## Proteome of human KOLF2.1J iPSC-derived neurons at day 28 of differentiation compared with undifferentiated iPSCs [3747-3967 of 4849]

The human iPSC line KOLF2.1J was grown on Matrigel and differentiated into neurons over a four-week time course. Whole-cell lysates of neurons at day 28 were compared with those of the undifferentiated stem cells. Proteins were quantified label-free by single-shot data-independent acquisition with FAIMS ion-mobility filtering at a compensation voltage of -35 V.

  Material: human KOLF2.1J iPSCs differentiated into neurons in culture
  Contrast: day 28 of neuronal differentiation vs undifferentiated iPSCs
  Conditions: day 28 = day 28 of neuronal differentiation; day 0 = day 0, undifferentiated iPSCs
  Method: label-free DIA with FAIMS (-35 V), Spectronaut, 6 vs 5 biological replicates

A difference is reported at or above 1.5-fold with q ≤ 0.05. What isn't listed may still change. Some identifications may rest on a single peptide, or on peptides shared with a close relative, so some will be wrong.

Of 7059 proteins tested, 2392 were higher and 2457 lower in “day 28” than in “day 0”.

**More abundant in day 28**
  ACTB – Actin, cytoplasmic 1 | 2.2×
  TSPAN3 – Tetraspanin-3 | 2.2×
  PDLIM3 – PDZ and LIM domain protein 3 | 2.2×
  GABARAPL2 – Gamma-aminobutyric acid receptor-associated protein-like 2 | 2.2×
  HSPA1A/HSPA1B – Heat shock 70 kDa protein 1A | 2.2×
  BCR – Breakpoint cluster region protein | 2.2×
  PRTFDC1 – Phosphoribosyltransferase domain-containing protein 1 | 2.2×
  FNBP1L – Formin-binding protein 1-like | 2.2×
  RASGRP2 – RAS guanyl-releasing protein 2 | 2.2×
  CARMIL2 – Capping protein, Arp2/3 and myosin-I linker protein 2 | 2.1×
  PDP1 – [Pyruvate dehydrogenase [acetyl-transferring]]-phosphatase 1, mitochondrial | 2.1×
  KBTBD2 – Kelch repeat and BTB domain-containing protein 2 | 2.1×
  RESF1 – Retroelement silencing factor 1 | 2.1×
  YWHAQ – 14-3-3 protein theta | 2.1×
  MTMR1 – Phosphatidylinositol-3-phosphate phosphatase MTMR1 | 2.1×
  PRIM1 – DNA primase | 2.1×
  LRSAM1 – E3 ubiquitin-protein ligase LRSAM1 | 2.1×
  SCARF2 – Scavenger receptor class F member 2 | 2.1×
  UBXN6 – UBX domain-containing protein 6 | 2.1×
  EEIG2 – EEIG family member 2 | 2.1×
  SH3BGRL3 – SH3 domain-binding glutamic acid-rich-like protein 3 | 2.1×
  SNX18 – Sorting nexin-18 | 2.1×
  VPS33A – Vacuolar protein sorting-associated protein 33A | 2.1×
  RALGAPB – Ral GTPase-activating protein subunit beta | 2.1×
  SLK – STE20-like serine/threonine-protein kinase | 2.1×
  PPM1H – Protein phosphatase 1H | 2.1×
  PTGFRN – Prostaglandin F2 receptor negative regulator | 2.1×
  COX6C – Cytochrome c oxidase subunit 6C | 2.1×
  SIRT3 – NAD-dependent protein deacetylase sirtuin-3, mitochondrial | 2.1×
  PTPRU – Receptor-type tyrosine-protein phosphatase U | 2.1×
  PTP4A2 – Protein tyrosine phosphatase type IVA 2 | 2.1×
  VIPAS39 – Spermatogenesis-defective protein 39 homolog | 2.1×
  NAGA – Alpha-N-acetylgalactosaminidase | 2.1×
  ACOX3 – Peroxisomal acyl-coenzyme A oxidase 3 | 2.1×
  VPS29 – Vacuolar protein sorting-associated protein 29 | 2.1×
  PLXNC1 – Plexin-C1 | 2.1×
  SNX15 – Sorting nexin-15 | 2.1×
  ERG28 – Ergosterol biosynthetic protein 28 homolog | 2.1×
  PLPP6 – Polyisoprenoid diphosphate/phosphate phosphohydrolase PLPP6 | 2.1×
  RAP1B – Ras-related protein Rap-1b | 2.1×
  PFKL – ATP-dependent 6-phosphofructokinase, liver type | 2.1×
  UNK – RING finger protein unkempt homolog | 2.1×
  WDSUB1 – WD repeat, SAM and U-box domain-containing protein 1 | 2.1×
  LRRFIP2 – Leucine-rich repeat flightless-interacting protein 2 | 2.1×
  STMN1 – Stathmin | 2.1×
  EFNB1 – Ephrin-B1 | 2.1×
  ANKS1A – Ankyrin repeat and SAM domain-containing protein 1A | 2.1×
  ARHGAP32 – Rho GTPase-activating protein 32 | 2.1×
  CMPK1 – UMP-CMP kinase | 2.1×
  UQCRFS1 – Cytochrome b-c1 complex subunit Rieske, mitochondrial | 2.1×
  RSPRY1 – RING finger and SPRY domain-containing protein 1 | 2.1×
  KLF12 – Krueppel-like factor 12 | 2.1×
  CSNK1E – Casein kinase I isoform epsilon | 2.1×
  PIGX – GPI alpha-1,4-mannosyltransferase I, stabilizing subunit | 2.1×
  ZNF768 – Zinc finger protein 768 | 2.1×
  FMNL2 – Formin-like protein 2 | 2.1×
  ARL15 – ADP-ribosylation factor-like protein 15 | 2.1×
  ARFGEF2 – Brefeldin A-inhibited guanine nucleotide-exchange protein 2 | 2.1×
  FXR2 – RNA-binding protein FXR2 | 2.1×
  GDI2 – Rab GDP dissociation inhibitor beta | 2.1×
  MMUT – Methylmalonyl-CoA mutase, mitochondrial | 2.1×
  BORCS5 – BLOC-1-related complex subunit 5 | 2.1×
  ENPP4 – Bis(5'-adenosyl)-triphosphatase ENPP4 | 2.1×
  RAB1A – Ras-related protein Rab-1A | 2.1×
  EEA1 – Early endosome antigen 1 | 2.1×
  FH – Fumarate hydratase, mitochondrial | 2.1×
  MICAL1 – [F-actin]-monooxygenase MICAL1 | 2.1×
  ZNF445 – Zinc finger protein 445 | 2.1×
  PPP1CB – Serine/threonine-protein phosphatase PP1-beta catalytic subunit | 2.1×
  BAG1 – BAG family molecular chaperone regulator 1 | 2.1×
  GNG4 – Guanine nucleotide-binding protein G(I)/G(S)/G(O) subunit gamma-4 | 2.1×
  NSD3 – Histone-lysine N-methyltransferase NSD3 | 2.1×
  AP2B1 – AP-2 complex subunit beta | 2.1×
  PLEKHA8 – Pleckstrin homology domain-containing family A member 8 | 2.1×
  PI4K2B – Phosphatidylinositol 4-kinase type 2-beta | 2.1×
  ACTR3 – Actin-related protein 3 | 2.1×
  DCTN2 – Dynactin subunit 2 | 2.1×
  ANKRD46 – Ankyrin repeat domain-containing protein 46 | 2.1×
  HTRA2 – Serine protease HTRA2, mitochondrial | 2.1×
  BAZ2B – Bromodomain adjacent to zinc finger domain protein 2B | 2.1×
  TARS3 – Threonine--tRNA ligase 2, cytoplasmic | 2.1×
  PLEKHG2 – Pleckstrin homology domain-containing family G member 2 | 2.1×
  SEC13 – Protein SEC13 homolog | 2×
  GGH – Gamma-glutamyl hydrolase | 2×
  PTPRG – Receptor-type tyrosine-protein phosphatase gamma | 2×
  WDTC1 – WD and tetratricopeptide repeats protein 1 | 2×
  GSTO1 – Glutathione S-transferase omega-1 | 2×
  EXOC3 – Exocyst complex component 3 | 2×
  GNS – N-acetylglucosamine-6-sulfatase | 2×
  LIN7C – Protein lin-7 homolog C | 2×
  ARF3/ARF1 – ADP-ribosylation factor 3 | 2×
  UBE2M – NEDD8-conjugating enzyme Ubc12 | 2×
  RTN4 | 2×
  BCLAF3 – BCLAF1 and THRAP3 family member 3 | 2×
  TBCC – Tubulin-specific chaperone C | 2×
  CAB39 – Calcium-binding protein 39 | 2×
  SPAG9 – C-Jun-amino-terminal kinase-interacting protein 4 | 2×
  CTTNBP2 – Cortactin-binding protein 2 | 2×
  LRRC20 – Leucine-rich repeat-containing protein 20 | 2×
  SPHK2 – sphingosine kinase | 2×
  WDR20 – WD repeat-containing protein 20 | 2×
  CPNE1 – Copine-1 | 2×
  APC – Adenomatous polyposis coli protein | 2×
  PITHD1 – PITH domain-containing protein 1 | 2×
  CISD2 – CDGSH iron-sulfur domain-containing protein 2 | 2×
  ACTR2 – Actin-related protein 2 | 2×
  GK – Glycerol kinase | 2×
  SBK1 – Serine/threonine-protein kinase SBK1 | 2×
  MACIR – Macrophage immunometabolism regulator | 2×
  VCPIP1 – Deubiquitinating protein VCPIP1 | 2×
  CLPP – ATP-dependent Clp protease proteolytic subunit, mitochondrial | 2×

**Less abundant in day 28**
  MED23 – Mediator of RNA polymerase II transcription subunit 23 | 2×
  TRIM27 – Zinc finger protein RFP | 2×
  PA2G4 – Proliferation-associated protein 2G4 | 2×
  YTHDF1 – YTH domain-containing family protein 1 | 2×
  USP19 – Ubiquitin carboxyl-terminal hydrolase 19 | 2×
  ZNF770 – Zinc finger protein 770 | 2×
  POM121C – Nuclear envelope pore membrane protein POM 121C | 2×
  UPF2 – Regulator of nonsense transcripts 2 | 2×
  CALR – Calreticulin | 2×
  RANBP10 – Ran-binding protein 10 | 2×
  RPL26/RPL26L1 – Large ribosomal subunit protein uL24 | 2×
  CSDE1 – Cold shock domain-containing protein E1 | 2×
  HEBP1 – Heme-binding protein 1 | 2×
  XAB2 – Pre-mRNA-splicing factor SYF1 | 2×
  CNOT6 – CCR4-NOT transcription complex subunit 6 | 2×
  GOLGB1 – Golgin subfamily B member 1 | 2×
  IKBKB – Inhibitor of nuclear factor kappa-B kinase subunit beta | 2×
  CCDC59 – Thyroid transcription factor 1-associated protein 26 | 2×
  NDOR1 – NADPH-dependent diflavin oxidoreductase 1 | 2×
  PLPP3 – Phospholipid phosphatase 3 | 2×
  QARS1 – Glutamine--tRNA ligase | 2×
  TTC21B – Tetratricopeptide repeat protein 21B | 2×
  ARMCX2 – Armadillo repeat-containing X-linked protein 2 | 2×
  EIF5A – Eukaryotic translation initiation factor 5A-1 | 1.9×
  ASNS – Asparagine synthetase [glutamine-hydrolyzing] | 1.9×
  CPT1A – Carnitine O-palmitoyltransferase 1, liver isoform | 1.9×
  SMARCAD1 – SWI/SNF-related matrix-associated actin-dependent regulator of chromatin subfamily A containing DEAD/H box 1 | 1.9×
  M6PR – Cation-dependent mannose-6-phosphate receptor | 1.9×
  DAZAP1 – DAZ-associated protein 1 | 1.9×
  MED12 – Mediator of RNA polymerase II transcription subunit 12 | 1.9×
  MRM2 – rRNA methyltransferase 2, mitochondrial | 1.9×
  METTL2B – tRNA N(3)-cytidine methyltransferase METTL2B | 1.9×
  BAG6 – Large proline-rich protein BAG6 | 1.9×
  CRY1 – Cryptochrome-1 | 1.9×
  ARID4B – AT-rich interactive domain-containing protein 4B | 1.9×
  ARIH2 – E3 ubiquitin-protein ligase ARIH2 | 1.9×
  ARL6IP6 – ADP-ribosylation factor-like protein 6-interacting protein 6 | 1.9×
  SART1 – U4/U6.U5 tri-snRNP-associated protein 1 | 1.9×
  DNAAF10 – Dynein axonemal assembly factor 10 | 1.9×
  NFU1 – NFU1 iron-sulfur cluster scaffold homolog, mitochondrial | 1.9×
  SMG6 – Telomerase-binding protein EST1A | 1.9×
  PCDH1 – Protocadherin-1 | 1.9×
  TAB2 – TGF-beta-activated kinase 1 and MAP3K7-binding protein 2 | 1.9×
  TSN – Translin | 1.9×
  DKC1 – H/ACA ribonucleoprotein complex subunit DKC1 | 1.9×
  ECPAS – Proteasome adapter and scaffold protein ECM29 | 1.9×
  FKBP4 – Peptidyl-prolyl cis-trans isomerase FKBP4 | 1.9×
  MIB1 – E3 ubiquitin-protein ligase MIB1 | 1.9×
  TANGO6 – Transport and Golgi organization protein 6 homolog | 1.9×
  IFT81 – Intraflagellar transport protein 81 homolog | 1.9×
  EIF4E2 – Eukaryotic translation initiation factor 4E type 2 | 1.9×
  EIF4ENIF1 – Eukaryotic translation initiation factor 4E transporter | 1.9×
  DNPEP – Aspartyl aminopeptidase | 1.9×
  DHCR24 – Delta(24)-sterol reductase | 1.9×
  TPRKB – EKC/KEOPS complex subunit TPRKB | 1.9×
  SLC38A2 – Sodium-coupled neutral amino acid symporter 2 | 1.9×
  HIKESHI – Protein Hikeshi | 1.9×
  DFFA – DNA fragmentation factor subunit alpha | 1.9×
  RPS8 – Small ribosomal subunit protein eS8 | 1.9×
  WDR18 – WD repeat-containing protein 18 | 1.9×
  CMBL – Carboxymethylenebutenolidase homolog | 1.9×
  GTF2F1 – General transcription factor IIF subunit 1 | 1.9×
  MYH14 – Myosin-14 | 1.9×
  RPL18A – Large ribosomal subunit protein eL20 | 1.9×
  SKIL – Ski-like protein | 1.9×
  CCDC47 – PAT complex subunit CCDC47 | 1.9×
  EMSY – BRCA2-interacting transcriptional repressor EMSY | 1.9×
  TEFM – Transcription elongation factor, mitochondrial | 1.9×
  C1QBP – Complement component 1 Q subcomponent-binding protein, mitochondrial | 1.9×
  IRF2BP2 – Interferon regulatory factor 2-binding protein 2 | 1.9×
  MRPL33 – Large ribosomal subunit protein bL33m | 1.9×
  PSME4 – Proteasome activator complex subunit 4 | 1.9×
  COMMD1 – COMM domain-containing protein 1 | 1.9×
  MAVS – Mitochondrial antiviral-signaling protein | 1.9×
  MRPL32 – Large ribosomal subunit protein bL32m | 1.9×
  NSMCE2 – E3 SUMO-protein ligase NSE2 | 1.9×
  RNF40 – E3 ubiquitin-protein ligase BRE1B | 1.9×
  AACS – Acetoacetyl-CoA synthetase | 1.9×
  MAD2L1BP – MAD2L1-binding protein | 1.9×
  B4GALT4 – Beta-1,4-galactosyltransferase 4 | 1.9×
  MFN1 – Mitofusin-1 | 1.9×
  PPL – Periplakin | 1.9×
  PAXBP1 – PAX3- and PAX7-binding protein 1 | 1.9×
  DHODH – Dihydroorotate dehydrogenase (quinone), mitochondrial | 1.9×
  TRAPPC2L – Trafficking protein particle complex subunit 2-like protein | 1.9×
  PTOV1 – Prostate tumor-overexpressed gene 1 protein | 1.9×
  ARHGAP1 – Rho GTPase-activating protein 1 | 1.9×
  ZNF280C – Zinc finger protein 280C | 1.9×
  TRAF2 – TNF receptor-associated factor 2 | 1.9×
  PDIA4 – Protein disulfide-isomerase A4 | 1.9×
  NDUFAF7 – Protein arginine methyltransferase NDUFAF7, mitochondrial | 1.9×
  MIA2 – Melanoma inhibitory activity protein 2 | 1.9×
  CIZ1 – Cip1-interacting zinc finger protein | 1.9×
  ANAPC5 – Anaphase-promoting complex subunit 5 | 1.9×
  GRN – Progranulin | 1.9×
  PHKG2 – Phosphorylase b kinase gamma catalytic chain, liver/testis isoform | 1.9×
  MED20 – Mediator of RNA polymerase II transcription subunit 20 | 1.9×
  DHX38 – Pre-mRNA-splicing factor ATP-dependent RNA helicase PRP16 | 1.9×
  RPL14 – Large ribosomal subunit protein eL14 | 1.9×
  CHCHD2P9/CHCHD2 – Putative coiled-coil-helix-coiled-coil-helix domain-containing protein CHCHD2P9, mitochondrial | 1.9×
  UPF1 – Regulator of nonsense transcripts 1 | 1.9×
  SRSF11 – Serine/arginine-rich splicing factor 11 | 1.9×
  RBX1 – E3 ubiquitin-protein ligase RBX1 | 1.9×
  PMEL – Melanocyte protein PMEL | 1.9×
  BUB3 – Mitotic checkpoint protein BUB3 | 1.9×
  SON – Protein SON | 1.9×
  ENAH – Protein enabled homolog | 1.9×
  FRYL – Protein furry homolog-like | 1.9×
  EIF2S3 – Eukaryotic translation initiation factor 2 subunit 3 | 1.9×
  ELOVL5 – Very long chain fatty acid elongase 5 | 1.9×